Tubgcp6 (Gamma-tubulin complex component 6) in Mus musculus

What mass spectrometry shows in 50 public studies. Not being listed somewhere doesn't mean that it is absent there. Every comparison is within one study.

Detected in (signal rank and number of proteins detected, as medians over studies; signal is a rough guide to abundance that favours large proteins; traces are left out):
naive CD4+ T cells; #1500 of 4500 (1 study)
cortical GFP-negative cells; #1500 of 3900 (2 studies, 1400 to 1600)
stomach; #2300 of 7100 (1 study)
large intestine; #2300 of 7300 (1 study)
reticulocytes; #1400 of 2500 (1 study)
spinal cord; #1800 of 3300 (1 study)
activated CD4+ T cells; #2500 of 4600 (2 studies, 2500 to 2600)
somites; #3400 of 7800 (1 study)
lung tumor; #2900 of 5500 (1 study)
Ba/F3 cells; #3300 of 5700 (1 study)
gonadal adipose tissue; #3600 of 6400 (1 study)
subcutaneous white adipose tissue; #3500 of 6100 (1 study)
bone marrow; #3900 of 7600 (2 studies, 1700 to 6100)
anterior presomitic mesoderm; #3900 of 7500 (1 study)
cancer-associated fibroblasts; #3400 of 5500 (1 study)
spermatocytes; #3900 of 7000 (1 study)
embryonic fibroblasts; #4000 of 7300 (6 studies, 3600 to 5900)
MIN6 cells; #4300 of 8300 (1 study)
hepatoma cells; #4600 of 8600 (1 study)
embryonic stem cells; #4000 of 6400 (3 studies, 4000 to 4400)
bone marrow inflammatory monocytes; #4100 of 6700 (1 study)
ovary; #4500 of 7900 (1 study)
IMG microglial cells; #4500 of 7800 (2 studies, 3300 to 5700)
J774A.1 cells; #4000 of 5900 (1 study)
LM3 cells; #4000 of 5800 (1 study)
CD8+ T cells; #4400 of 6900 (4 studies, 3800 to 4500)
striatum; #5000 of 8300 (2 studies, 4800 to 5100)
RAW264.7 cells; #4300 of 6200 (1 study)
Th2 cells; #4700 of 7200 (2 studies, 4500 to 4900)
MutuDC cells; #4400 of 6400 (1 study)
glomeruli; #5600 of 9700 (1 study)
liver; #5300 of 8000 (2 studies, 3600 to 7000)
podocytes; #5100 of 7400 (1 study)
brain; #5800 of 9400 (3 studies, 1600 to 5800)
blood progenitor cells; #5600 of 8300 (1 study)
spinal cord macrophages; #5600 of 8400 (1 study)
thalamus; #6000 of 8800 (1 study)

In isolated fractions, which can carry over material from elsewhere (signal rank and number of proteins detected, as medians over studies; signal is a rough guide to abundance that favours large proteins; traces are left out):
brain endothelial cells, extracellular vesicles; #1200 of 4900 (1 study)

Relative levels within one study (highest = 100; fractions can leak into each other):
cerebellum 100, cerebral cortex 48, hippocampus 46
brain 100, bone marrow 64, large intestine 53, stomach 49, down to small intestine 22

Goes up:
primary B cells from mouse lymph nodes, activated in culture | rapamycin vs no rapamycin, both with anti-IgM + anti-CD40 + IL-4 | 3.3× (n=3)

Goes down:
CD19+ B cells sorted from lymph nodes of adult C57BL/6 mice | LPS and IL-4 (24 h) vs naive | 2.2× (n=3)
B cells purified from lymph nodes of adult C57BL/6 mice | anti-CD40 + IL-4 (40 h) vs naive | 2.7× (n=3)
B cells purified from lymph nodes of adult C57BL/6 mice | anti-IgM (40 h) vs naive | 4.5× (n=3)
B cells purified from lymph nodes of adult C57BL/6 mice | anti-IgM + anti-CD40 (40 h) vs naive | 3.9× (n=3)
B cells purified from lymph nodes of adult C57BL/6 mice | anti-IgM + anti-CD40 + IL-4 (40 h) vs naive | 3.3× (n=3)
B cells purified from lymph nodes of adult C57BL/6 mice | anti-IgM + IL-4 (40 h) vs naive | 3.3× (n=3)
immortalized bone-marrow-derived macrophages from mice | Pam3CSK4 priming then transfected Kdo2-lipid A vs untreated | quantified only in Untreated (n=3)
immortalized bone-marrow-derived macrophages from mice | Pam3CSK4 priming then transfected lipid IVa vs untreated | quantified only in Untreated (n=3)
sorted male germ cells from mouse testis | zygotene vs leptotene spermatocytes | 2.5× (n=3)

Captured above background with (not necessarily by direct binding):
anti-AP-2 alpha and control IgG immunoprecipitates from cerebellum of 8-week-old wild-type mice | AP-2 alpha immunoprecipitation vs control IgG immunoprecipitation | quantified only in AP-2 alpha IP (n=4)
anti-TBL1XR1 pull-downs from mouse MIN6 insulinoma cells vs anti-FLAG control pull-downs from mouse MIN6 insulinoma cells | anti-TBL1XR1 pull-down vs anti-FLAG control pull-down | 27× (n=4)

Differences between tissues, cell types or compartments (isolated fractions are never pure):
Mus musculus | GFP-positive interneurons vs GFP-negative cells, both from sham mice | 1.6× higher (n=6)